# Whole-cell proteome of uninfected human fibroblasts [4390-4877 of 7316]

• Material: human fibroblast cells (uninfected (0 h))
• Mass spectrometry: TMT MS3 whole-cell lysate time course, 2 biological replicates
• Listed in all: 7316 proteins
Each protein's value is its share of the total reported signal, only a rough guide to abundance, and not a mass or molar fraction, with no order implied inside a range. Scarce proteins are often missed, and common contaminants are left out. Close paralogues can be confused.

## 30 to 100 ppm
• Alpha- and gamma-adaptin-binding protein p34 (AAGAB)
• Angio-associated migratory cell protein (AAMP)
• Alpha-aminoadipic semialdehyde synthase, mitochondrial (AASS)
• Tyrosine-protein kinase ABL1 (ABL1)
• Low molecular weight phosphotyrosine protein phosphatase (ACP1)
• Beta-centractin (ACTR1B)
• Activin receptor type-1 (ACVR1)
• Adenylosuccinate synthetase isozyme 1 (ADSS1)
• 1-acyl-sn-glycerol-3-phosphate acyltransferase alpha (AGPAT1)
• Adenylate kinase isoenzyme 6 (AK6)
• Proline-rich AKT1 substrate 1 (AKT1S1)
• tRNA (carboxymethyluridine(34)-5-O)-methyltransferase ALKBH8 (ALKBH8)
• Alsin (ALS2)
• Angiomotin-like protein 1 (AMOTL1)
• Ankyrin repeat and IBR domain-containing protein 1 (ANKIB1)
• AP-1 complex subunit sigma-1A (AP1S1)
• AP-4 complex subunit epsilon-1 (AP4E1)
• Arfaptin-2 (ARFIP2)
• Rho guanine nucleotide exchange factor 10-like protein (ARHGEF10L)
• E3 ubiquitin-protein ligase ARIH2 (ARIH2)
• Armadillo repeat-containing protein 1 (ARMC1)
• Aryl hydrocarbon receptor nuclear translocator (ARNT)
• Putative Polycomb group protein ASXL2 (ASXL2)
• Cyclic AMP-dependent transcription factor ATF-6 alpha (ATF6)
• Cysteine protease ATG4B (ATG4B)
• ATP synthase F(1) complex subunit epsilon, mitochondrial (ATP5F1E)
• V-type proton ATPase subunit G 1 (ATP6V1G1)
• Copper-transporting ATPase 1 (ATP7A)
• Phospholipid-transporting ATPase IK (ATP8B3)
• 5-azacytidine-induced protein 2 (AZI2)
• Bcl2-associated agonist of cell death (BAD)
• Ubiquitin carboxyl-terminal hydrolase BAP1 (BAP1)
• BCAS3 microtubule associated cell migration factor (BCAS3)
• Biogenesis of lysosome-related organelles complex 1 subunit 1 (BLOC1S1)
• BolA-like protein 2 (BOLA2)
• BLOC-1-related complex subunit 6 (BORCS6)
• Peregrin (BRPF1)
• Mitotic checkpoint serine/threonine-protein kinase BUB1 (BUB1)
• Uncharacterized protein C14orf119 (C14orf119)
• Uncharacterized protein C1orf122 (C1orf122)
• UPF0690 protein C1orf52 (C1orf52)
• Ashwin (C2orf49)
• UPF0489 protein C5orf22 (C5orf22)
• Calcium homeostasis modulator protein 5 (CALHM5)
• Calcium/calmodulin-dependent protein kinase type IV (CAMK4)
• Caspase recruitment domain-containing protein 8 (CARD8)
• Caskin-2 (CASKIN2)
• Caspase-6 (CASP6)
• Caveolin-2 (CAV2)
• Coiled-coil domain-containing protein 12 (CCDC12)
• Coiled-coil domain-containing protein 97 (CCDC97)
• G2/mitotic-specific cyclin-B1 (CCNB1)
• G2/mitotic-specific cyclin-B2 (CCNB2)
• Cyclin-T1 (CCNT1)
• Vacuolar fusion protein CCZ1 homolog B (CCZ1B)
• Lymphocyte function-associated antigen 3 (CD58)
• Translation initiation factor eIF2 assembly protein (CDC123)
• Cell division cycle protein 23 homolog (CDC23)
• Ubiquitin-conjugating enzyme E2 R1 (CDC34)
• Cyclin-dependent kinase 6 (CDK6)
• CUGBP Elav-like family member 2 (CELF2)
• Centromere protein H (CENPH)
• Centromere protein U (CENPU)
• Centromere protein V (CENPV)
• Centrosomal protein of 135 kDa (CEP135)
• Centrosomal protein of 192 kDa (CEP192)
• Cilia- and flagella-associated protein 410 (CFAP410)
• Cilia- and flagella-associated protein 97 (CFAP97)
• CGG triplet repeat-binding protein 1 (CGGBP1)
• Chondroitin sulfate synthase 2 (CHPF)
• Chondroitin sulfate glucuronyltransferase (CHPF2)
• Muscarinic acetylcholine receptor M2 (CHRM2)
• CDGSH iron-sulfur domain-containing protein 2 (CISD2)
• CXADR-like membrane protein (CLMP)
• Protein canopy homolog 2 (CNPY2)
• Protein canopy homolog 4 (CNPY4)
• Cytochrome c oxidase assembly factor 3 homolog, mitochondrial (COA3)
• Coordinator of PRMT5 and differentiation stimulator (COPRS)
• COP9 signalosome complex subunit 7b (COPS7B)
• Coronin-1A (CORO1A)
• Carboxypeptidase Q (CPQ)
• Protein cereblon (CRBN)
• Cyclic AMP-responsive element-binding protein 1 (CREB1)
• Protein disulfide isomerase CRELD1 (CRELD1)
• Peroxisomal carnitine O-octanoyltransferase (CROT)
• CREB-regulated transcription coactivator 2 (CRTC2)
• Chondroitin sulfate N-acetylgalactosaminyltransferase 2 (CSGALNACT2)
• C-terminal-binding protein 1 (CTBP1)
• Di-N-acetylchitobiase (CTBS)
• Alpha-catulin (CTNNAL1)
• CUE domain-containing protein 1 (CUEDC1)
• Cullin-7 (CUL7)
• Cytochrome c1, heme protein, mitochondrial (CYC1)
• Cytochrome P450 2U1 (CYP2U1)
• DDB1- and CUL4-associated factor 8 (DCAF8)
• mRNA-decapping enzyme 1A (DCP1A)
• Dynactin subunit 6 (DCTN6)
• DCN1-like protein 5 (DCUN1D5)
• L-xylulose reductase (DCXR)
• DNA damage-binding protein 2 (DDB2)
• Triacylglycerol hydrolase DDHD2 (DDHD2)
• Protein DDI1 homolog 2 (DDI2)
• ATP-dependent RNA helicase DDX19A (DDX19A)
• Probable ATP-dependent RNA helicase DDX60 (DDX60)
• Diacylglycerol kinase eta (DGKH)
• Dihydroorotate dehydrogenase (quinone), mitochondrial (DHODH)
• Divergent protein kinase domain 1A (DIPK1A)
• Dickkopf-related protein 1 (DKK1)
• DmX-like protein 1 (DMXL1)
• DnaJ homolog subfamily C member 17 (DNAJC17)
• DnaJ homolog subfamily C member 5 (DNAJC5)
• 2-(3-amino-3-carboxypropyl)histidine synthase subunit 2 (DPH2)
• Dolichol-phosphate mannosyltransferase subunit 1 (DPM1)
• Protein C-mannosyl-transferase DPY19L1 (DPY19L1)
• Dysbindin (DTNBP1)
• tRNA-dihydrouridine(47) synthase [NAD(P)(+)]-like (DUS3L)
• Cytoplasmic dynein 2 heavy chain 1 (DYNC2H1)
• Protein ECT2 (ECT2)
• Ephrin-B2 (EFNB2)
• Embryonal Fyn-associated substrate (EFS)
• RNA polymerase II elongation factor ELL2 (ELL2)
• Engulfment and cell motility protein 1 (ELMO1)
• Endonuclease G, mitochondrial (ENDOG)
• Mitochondrial enolase superfamily member 1 (ENOSF1)
• Transcription and mRNA export factor ENY2 (ENY2)
• Band 4.1-like protein 1 (EPB41L1)
• Ephrin type-B receptor 4 (EPHB4)
• Epsin-2 (EPN2)
• DNA repair endonuclease XPF (ERCC4)
• Exosome complex component RRP46 (EXOSC5)
• FAS-associated death domain protein (FADD)
• Acyl-CoA 6-desaturase (FADS2)
• Protein FAM107B (FAM107B)
• Fatty acyl-CoA reductase 1 (FAR1)
• NADPH:adrenodoxin oxidoreductase, mitochondrial (FDXR)
• Protein fem-1 homolog B (FEM1B)
• Fidgetin-like protein 1 (FIGNL1)
• FLYWCH family member 2 (FLYWCH2)
• Formin-like protein 1 (FMNL1)
• Fos-related antigen 1 (FOSL1)
• Forkhead box protein K2 (FOXK2)
• Folylpolyglutamate synthase, mitochondrial (FPGS)
• Protein FRA10AC1 (FRA10AC1)
• Fibronectin type III and SPRY domain-containing protein 1 (FSD1)
• Ferritin light chain (FTL)
• Frizzled-1 (FZD1)
• Frizzled-7 (FZD7)
• Lysosomal alpha-glucosidase (GAA)
• Polypeptide N-acetylgalactosaminyltransferase 4 (GALNT4)
• GAS2-like protein 1 (GAS2L1)
• Guanylate-binding protein 3 (GBP3)
• Ribosome-releasing factor 2, mitochondrial (GFM2)
• Geranylgeranyl pyrophosphate synthase (GGPS1)
• Glucose-induced degradation protein 8 homolog (GID8)
• DNA replication complex GINS protein PSF3 (GINS3)
• Alpha-galactosidase A (GLA)
• Glutaredoxin-1 (GLRX)
• Guanine nucleotide-binding protein G(i) subunit alpha-3 (GNAI3)
• Guanine nucleotide-binding protein G(I)/G(S)/G(O) subunit gamma-2 (GNG2)
• Golgin subfamily A member 7 (GOLGA7)
• Golgi phosphoprotein 3-like (GOLPH3L)
• RAB6-interacting golgin (GORAB)
• G-protein coupled receptor 176 (GPR176)
• G protein pathway suppressor 2 (GPS2)
• G-protein-signaling modulator 2 (GPSM2)
• Protein Aster-A (GRAMD1A)
• Glutathione S-transferase C-terminal domain-containing protein (GSTCD)
• GTP-binding protein 2 (GTPBP2)
• Very-long-chain (3R)-3-hydroxyacyl-CoA dehydratase 3 (HACD3)
• Histidine--tRNA ligase, mitochondrial (HARS2)
• Hepatoma-derived growth factor-related protein 3 (HDGFL3)
• Protein HEXIM1 (HEXIM1)
• Protein HGH1 homolog (HGH1)
• Non-histone chromosomal protein HMG-17 (HMGN2)
• High mobility group nucleosome-binding domain-containing protein 4 (HMGN4)
• BLOC-2 complex member HPS5 (HPS5)
• BLOC-2 complex member HPS6 (HPS6)
• Histamine H1 receptor (HRH1)
• Heat shock 70 kDa protein 13 (HSPA13)
• Serine protease HTRA1 (HTRA1)
• Isocitrate dehydrogenase [NAD] subunit gamma, mitochondrial (IDH3G)
• Non-homologous end joining factor IFFO1 (IFFO1)
• Intraflagellar transport protein 172 homolog (IFT172)
• Intraflagellar transport protein 27 homolog (IFT27)
• Intraflagellar transport protein 74 homolog (IFT74)
• Intraflagellar transport protein 80 homolog (IFT80)
• Insulin-like growth factor-binding protein 4 (IGFBP4)
• Inhibitor of nuclear factor kappa-B kinase subunit epsilon (IKBKE)
• U3 small nucleolar ribonucleoprotein protein IMP3 (IMP3)
• Inositol polyphosphate 1-phosphatase (INPP1)
• Inositol polyphosphate-4-phosphatase type I A (INPP4A)
• Integrator complex subunit 2 (INTS2)
• Iron-responsive element-binding protein 2 (IREB2)
• Probable JmjC domain-containing histone demethylation protein 2C (JMJD1C)
• Transcription factor JunD (JUND)
• KAT8 regulatory NSL complex subunit 3 (KANSL3)
• Histone acetyltransferase KAT8 (KAT8)
• Katanin p80 WD40 repeat-containing subunit B1 (KATNB1)
• BTB/POZ domain-containing adapter for CUL3-mediated RhoA degradation protein 3 (KCTD10)
• ER lumen protein-retaining receptor 3 (KDELR3)
• Layilin (LAYN)
• Lipid droplet-associated hydrolase (LDAH)
• Leukocyte receptor cluster member 8 (LENG8)
• LIM domain-containing protein 2 (LIMD2)
• Protein LLP homolog (LLPH)
• VIP36-like protein (LMAN2L)
• Lipase maturation factor 2 (LMF2)
• Lysophospholipid acyltransferase LPCAT4 (LPCAT4)
• Acyl-CoA:lysophosphatidylglycerol acyltransferase 1 (LPGAT1)
• Phosphatidate phosphatase LPIN1 (LPIN1)
• Leucine-rich repeat and calponin homology domain-containing protein 2 (LRCH2)
• Leucine-rich repeat and calponin homology domain-containing protein 4 (LRCH4)
• Low-density lipoprotein receptor-related protein 10 (LRP10)
• Protein LSM14 homolog B (LSM14B)
• U6 snRNA-associated Sm-like protein LSm8 (LSM8)
• Tumor necrosis factor receptor superfamily member 3 (LTBR)
• LYR motif-containing protein 4 (LYRM4)
• Transcription factor MafF (MAFF)
• Melanoma-associated antigen D4 (MAGED4)
• Membrane-associated guanylate kinase, WW and PDZ domain-containing protein 1 (MAGI1)
• Mannosyl-oligosaccharide 1,2-alpha-mannosidase IB (MAN1A2)
• Alpha-mannosidase 2C1 (MAN2C1)
• Mitogen-activated protein kinase kinase kinase 4 (MAP3K4)
• Mitogen-activated protein kinase kinase kinase kinase 3 (MAP4K3)
• Mitogen-activated protein kinase 9 (MAPK9)
• Target of rapamycin complex 2 subunit MAPKAP1 (MAPKAP1)
• Mitogen-activated protein kinase-binding protein 1 (MAPKBP1)
• Meiosis regulator and mRNA stability factor 1 (MARF1)
• Microtubule-associated serine/threonine-protein kinase 4 (MAST4)
• MAP3K12-binding inhibitory protein 1 (MBIP)
• Multiple coagulation factor deficiency protein 2 (MCFD2)
• DNA helicase MCM8 (MCM8)
• Mapk-regulated corepressor-interacting protein 1 (MCRIP1)
• Microspherule protein 1 (MCRS1)
• Mediator of RNA polymerase II transcription subunit 18 (MED18)
• Methyltransferase-like 26 (METTL26)
• Protein MGARP (MGARP)
• Microsomal glutathione S-transferase 1 (MGST1)
• Mortality factor 4-like protein 2 (MORF4L2)
• DNA-3-methyladenine glycosylase (MPG)
• Myelin protein zero-like protein 1 (MPZL1)
• Large ribosomal subunit protein bL20m (MRPL20)
• Large ribosomal subunit protein uL22m (MRPL22)
• Large ribosomal subunit protein mL38 (MRPL38)
• Large ribosomal subunit protein uL4m (MRPL4)
• Large ribosomal subunit protein mL40 (MRPL40)
• Large ribosomal subunit protein mL53 (MRPL53)
• Large ribosomal subunit protein mL62 (MRPL58)
• Small ribosomal subunit protein uS10m (MRPS10)
• Small ribosomal subunit protein uS11m (MRPS11)
• Small ribosomal subunit protein mS23 (MRPS23)
• Small ribosomal subunit protein mS26 (MRPS26)
• Mitochondrial carrier homolog 1 (MTCH1)
• Mitochondrial ribosome-associated GTPase 1 (MTG1)
• Myotubularin-related protein 12 (MTMR12)
• Phosphatidylinositol-3,5-bisphosphate 3-phosphatase MTMR3 (MTMR3)
• Poly(A) RNA polymerase, mitochondrial (MTPAP)
• Mitochondrial transcription rescue factor 1 (MTRES1)
• Myb-related protein A (MYBL1)
• c-Myc-binding protein (MYCBP)
• Nuclear distribution protein nudE-like 1 (NDEL1)
• NADH dehydrogenase [ubiquinone] 1 alpha subcomplex subunit 11 (NDUFA11)
• NADH dehydrogenase [ubiquinone] 1 alpha subcomplex subunit 13 (NDUFA13)
• NADH dehydrogenase [ubiquinone] 1 alpha subcomplex subunit 3 (NDUFA3)
• NADH dehydrogenase [ubiquinone] 1 beta subcomplex subunit 7 (NDUFB7)
• NADH dehydrogenase [ubiquinone] 1 beta subcomplex subunit 8, mitochondrial (NDUFB8)
• NADH dehydrogenase [ubiquinone] iron-sulfur protein 4, mitochondrial (NDUFS4)
• Nectin-2 (NECTIN2)
• Neuralized-like protein 4 (NEURL4)
• NF-kappa-B inhibitor beta (NFKBIB)
• H/ACA ribonucleoprotein complex subunit 2 (NHP2)
• NHS-like protein 1 (NHSL1)
• Nucleoside diphosphate kinase A (NME1)
• Nucleolar complex protein 4 homolog (NOC4L)
• Ribosome biogenesis protein NOP53 (NOP53)
• Nucleoplasmin-3 (NPM3)
• Nuclear receptor-binding factor 2 (NRBF2)
• Ribosome biogenesis protein NSA2 homolog (NSA2)
• Non-structural maintenance of chromosomes element 3 homolog (NSMCE3)
• Cytosolic Fe-S cluster assembly factor NUBP1 (NUBP1)
• Cytosolic Fe-S cluster assembly factor NUBP2 (NUBP2)
• Diphosphoinositol polyphosphate phosphohydrolase 3-beta (NUDT11)
• Nucleoporin Nup43 (NUP43)
• Overexpressed in colon carcinoma 1 protein (OCC1)
• Outer dense fiber protein 2 (ODF2)
• Origin recognition complex subunit 1 (ORC1)
• Oxysterol-binding protein-related protein 2 (OSBPL2)
• tRNA N6-adenosine threonylcarbamoyltransferase (OSGEP)
• Mitochondrial inner membrane protein OXA1L (OXA1L)
• Phosphoprotein associated with glycosphingolipid-enriched microdomains 1 (PAG1)
• Peptidyl-glycine alpha-amidating monooxygenase (PAM)
• Pannexin-1 (PANX1)
• Poly [ADP-ribose] polymerase 2 (PARP2)
• Programmed cell death 1 ligand 2 (PDCD1LG2)
• [Pyruvate dehydrogenase (acetyl-transferring)] kinase isozyme 1, mitochondrial (PDK1)
• [Pyruvate dehydrogenase [acetyl-transferring]]-phosphatase 1, mitochondrial (PDP1)
• PDZ domain-containing protein 8 (PDZD8)
• Peroxisomal membrane protein 11B (PEX11B)
• Serine/threonine-protein phosphatase PGAM5, mitochondrial (PGAM5)
• GPI-anchor transamidase (PIGK)
• Phosphatidylinositol 5-phosphate 4-kinase type-2 alpha (PIP4K2A)
• Type 1 phosphatidylinositol 4,5-bisphosphate 4-phosphatase (PIP4P1)
• PITH domain-containing protein 1 (PITHD1)
• Cytoplasmic phosphatidylinositol transfer protein 1 (PITPNC1)
• cAMP-dependent protein kinase inhibitor gamma (PKIG)
• Urokinase plasminogen activator surface receptor (PLAUR)
• 1-phosphatidylinositol 4,5-bisphosphate phosphodiesterase eta-1 (PLCH1)
• Pleckstrin homology domain-containing family F member 2 (PLEKHF2)
• Serine/threonine-protein kinase PLK1 (PLK1)
• Plexin-A2 (PLXNA2)
• Mismatch repair endonuclease PMS2 (PMS2)
• Pyridoxine-5'-phosphate oxidase (PNPO)
• DNA polymerase alpha subunit B (POLA2)
• DNA polymerase epsilon subunit 3 (POLE3)
• DNA-directed RNA polymerases I, II, and III subunit RPABC3 (POLR2H)
• DNA-directed RNA polymerase III subunit RPC3 (POLR3C)
• Proteasome maturation protein (POMP)
• Liprin-beta-2 (PPFIBP2)
• Protein phosphatase 1A (PPM1A)
• Protein phosphatase 1 regulatory subunit 3D (PPP1R3D)
• Serine/threonine-protein phosphatase 2A 55 kDa regulatory subunit B delta isoform (PPP2R2D)
• Protein kinase C beta type (PRKCB)
• PRKR-interacting protein 1 (PRKRIP1)
• Pre-mRNA-splicing factor 18 (PRPF18)
• Pre-mRNA-splicing factor 38A (PRPF38A)
• Ribose-phosphate pyrophosphokinase 1 (PRPS1)
• Proline-rich protein 11 (PRR11)
• Exopolyphosphatase PRUNE1 (PRUNE1)
• Proteasome inhibitor PI31 subunit (PSMF1)
• Prostaglandin reductase 2 (PTGR2)
• Prostaglandin reductase 3 (PTGR3)
• Pleiotrophin (PTN)
• Protein tyrosine phosphatase type IVA 1 (PTP4A1)
• Peptidyl-tRNA hydrolase 2, mitochondrial (PTRH2)
• Pseudouridine-5'-phosphatase (PUDP)
• Pumilio homolog 3 (PUM3)
• PX domain-containing protein kinase-like protein (PXK)
• Ras-related protein Rab-12 (RAB12)
• Ras-related protein Rab-13 (RAB13)
• Ras-related protein Rab-24 (RAB24)
• Ras-related protein Rab-30 (RAB30)
• Ras-related protein Rab-33B (RAB33B)
• Ras-related protein Rab-4B (RAB4B)
• Ras-related protein Rab-8A (RAB8A)
• Ras-related protein Rab-9A (RAB9A)
• Helicase ARIP4 (RAD54L2)
• Ran-binding protein 9 (RANBP9)
• RCC1-like G exchanging factor-like protein (RCC1L)
• RAB7A-interacting MON1-CCZ1 complex subunit 1 (RIMOC1)
• E3 ubiquitin-protein transferase RMND5A (RMND5A)
• Ribonuclease H2 subunit B (RNASEH2B)
• E3 ubiquitin-protein ligase RNF113A (RNF113A)
• E3 ubiquitin-protein ligase RNF123 (RNF123)
• E3 ubiquitin-protein ligase RNF13 (RNF13)
• E3 ubiquitin-protein ligase RNF220 (RNF220)
• Ribosomal protein S6 kinase alpha-4 (RPS6KA4)
• Pseudouridylate synthase RPUSD4, mitochondrial (RPUSD4)
• Ribosomal RNA-processing protein 7 homolog A (RRP7A)
• Ribosomal RNA-processing protein 8 (RRP8)
• NAD(P)H oxidoreductase RTN4IP1, mitochondrial (RTN4IP1)
• RUS family member 1 (RUSF1)
• Retinoic acid receptor RXR-beta (RXRB)
• RING1 and YY1-binding protein (RYBP)
• Protein SAAL1 (SAAL1)
• Small COPII coat GTPase SAR1B (SAR1B)
• Sodium channel and clathrin linker 1 (SCLT1)
• Protein SCO2 homolog, mitochondrial (SCO2)
• Secernin-2 (SCRN2)
• Succinate dehydrogenase cytochrome b560 subunit, mitochondrial (SDHC)
• Serine dehydratase-like (SDSL)
• Selenoprotein N (SELENON)
• Sentrin-specific protease 7 (SENP7)
• SEC14 domain and spectrin repeat-containing protein 1 (SESTD1)
• Splicing factor 3B subunit 4 (SF3B4)
• 14-3-3 protein sigma (SFN)
• Shugoshin 2 (SGO2)
• SH3 domain-binding protein 2 (SH3BP2)
• SH3 domain-binding protein 5-like (SH3BP5L)
• Sharpin (SHARPIN)
• Shiftless antiviral inhibitor of ribosomal frameshifting protein (SHFL)
• Paired amphipathic helix protein Sin3b (SIN3B)
• Spindle and kinetochore-associated protein 3 (SKA3)
• Solute carrier family 12 member 9 (SLC12A9)
• Monocarboxylate transporter 1 (SLC16A1)
• Monocarboxylate transporter 2 (SLC16A7)
• Sodium-dependent phosphate transporter 2 (SLC20A2)
• Solute carrier family 2, facilitated glucose transporter member 10 (SLC2A10)
• Solute carrier family 2, facilitated glucose transporter member 3 (SLC2A3)
• Zinc transporter 6 (SLC30A6)
• Adenosine 3'-phospho 5'-phosphosulfate transporter 1 (SLC35B2)
• Mothers against decapentaplegic homolog 3 (SMAD3)
• Mothers against decapentaplegic homolog 5 (SMAD5)
• SWI/SNF-related matrix-associated actin-dependent regulator of chromatin subfamily D member 1 (SMARCD1)
• SWI/SNF-related matrix-associated actin-dependent regulator of chromatin subfamily D member 3 (SMARCD3)
• Nonsense-mediated mRNA decay factor SMG7 (SMG7)
• Protein-lysine N-trimethyltransferase SMYD5 (SMYD5)
• Small nuclear ribonucleoprotein F (SNRPF)
• Sterol O-acyltransferase 1 (SOAT1)
• Superoxide dismutase [Mn], mitochondrial (SOD2)
• Transcription factor Sp3 (SP3)
• Protein spire homolog 1 (SPIRE1)
• Signal peptide peptidase-like 2A (SPPL2A)
• Sepiapterin reductase (SPR)
• SPRY domain-containing protein 3 (SPRYD3)
• Metalloreductase STEAP3 (STEAP3)
• Stonin-1 (STON1)
• Sin3 histone deacetylase corepressor complex component SDS3 (SUDS3)
• Transcription factor SPT20 homolog (SUPT20H)
• ATP-dependent RNA helicase SUPV3L1, mitochondrial (SUPV3L1)
• Polycomb protein SUZ12 (SUZ12)
• Rho GTPase-activating protein SYDE1 (SYDE1)
• Synaptojanin-2-binding protein (SYNJ2BP)
• Synaptophysin-like protein 1 (SYPL1)
• Transcription initiation factor TFIID subunit 2 (TAF2)
• Transcription initiation factor TFIID subunit 6 (TAF6)
• Transcription initiation factor TFIID subunit 9 (TAF9)
• Tapasin (TAPBP)
• Deoxyribonuclease TATDN3 (TATDN3)
• TBC1 domain family member 24 (TBC1D24)
• TATA box-binding protein-like 2 (TBPL2)
• FAST kinase domain-containing protein 4 (TBRG4)
• TRPM8 channel-associated factor 2 (TCAF2)
• Transcription elongation factor A protein 2 (TCEA2)
• Transcription factor E2-alpha (TCF3)
• Tyrosyl-DNA phosphodiesterase 1 (TDP1)
• Teneurin-2 (TENM2)
• Transforming growth factor beta-1 proprotein (TGFB1)
• Mitochondrial import inner membrane translocase subunit Tim10 (TIMM10)
• Metalloproteinase inhibitor 2 (TIMP2)
• TERF1-interacting nuclear factor 2 (TINF2)
• Tight junction-associated protein 1 (TJAP1)
• Serine/threonine-protein kinase tousled-like 1 (TLK1)
• Transmembrane 9 superfamily member 1 (TM9SF1)
• Transmembrane protein 115 (TMEM115)
• Transmembrane protein 126A (TMEM126A)
• Transmembrane protein 47 (TMEM47)
• Mitochondrial import receptor subunit TOM20 homolog (TOMM20)
• Tonsoku-like protein (TONSL)
• DNA topoisomerase 3-beta-1 (TOP3B)
• EKC/KEOPS complex subunit TP53RK (TP53RK)
• Taperin (TPRN)
• Transformer-2 protein homolog alpha (TRA2A)
• E3 ubiquitin-protein ligase TRIM65 (TRIM65)
• Telomerase RNA component interacting RNase (TRIR)
• Multifunctional methyltransferase subunit TRM112-like protein (TRMT112)
• Zinc finger transcription factor Trps1 (TRPS1)
• TSC22 domain family protein 1 (TSC22D1)
• TSC22 domain family protein 2 (TSC22D2)
• TSC22 domain family protein 3 (TSC22D3)
• Tetratricopeptide repeat protein 13 (TTC13)
• Tubulin--tyrosine ligase (TTL)
• Protein tweety homolog 3 (TTYH3)
• Gamma-tubulin complex component 4 (TUBGCP4)
• Ubiquitin-ribosomal protein eL40 fusion protein (UBA52)
• Ubiquitin-conjugating enzyme E2 G1 (UBE2G1)
• Ubiquitin-protein ligase E3B (UBE3B)
• Ubiquitin-like protein 5 (UBL5)
• Ubiquitin-like protein 7 (UBL7)
• Ubiquilin-1 (UBQLN1)
• Ufm1-specific protease 2 (UFSP2)
• E3 ubiquitin-protein ligase UHRF2 (UHRF2)
• Regulator of nonsense transcripts 3A (UPF3A)
• Unhealthy ribosome biogenesis protein 2 homolog (URB2)
• Upstream stimulatory factor 1 (USF1)
• Ubiquitin carboxyl-terminal hydrolase 28 (USP28)
• Something about silencing protein 10 (UTP3)
• Vascular endothelial growth factor C (VEGFC)
• Actin-binding protein WASF3 (WASF3)
• WW domain-binding protein 2 (WBP2)
• WD repeat and FYVE domain-containing protein 3 (WDFY3)
• WD repeat domain phosphoinositide-interacting protein 4 (WDR45)
• WD repeat-containing protein 48 (WDR48)
• tRNA (34-2'-O)-methyltransferase regulator WDR6 (WDR6)
• WD repeat, SAM and U-box domain-containing protein 1 (WDSUB1)
• Protein WWC3 (WWC3)
• Xaa-Pro aminopeptidase 3 (XPNPEP3)
• Exportin-6 (XPO6)
• YEATS domain-containing protein 2 (YEATS2)
• Protein yippee-like 5 (YPEL5)
• Zinc finger and BTB domain-containing protein 1 (ZBTB1)
• Probable ribonuclease ZC3H12C (ZC3H12C)
• Zinc finger homeobox protein 3 (ZFHX3)
• E3 ubiquitin-protein ligase ZFP91 (ZFP91)
• Zinc finger CCCH-type with G patch domain-containing protein (ZGPAT)
• Zinc fingers and homeoboxes protein 2 (ZHX2)
• Zinc fingers and homeoboxes protein 3 (ZHX3)
• Zinc finger matrin-type protein 2 (ZMAT2)
• BUB3-interacting and GLEBS motif-containing protein ZNF207 (ZNF207)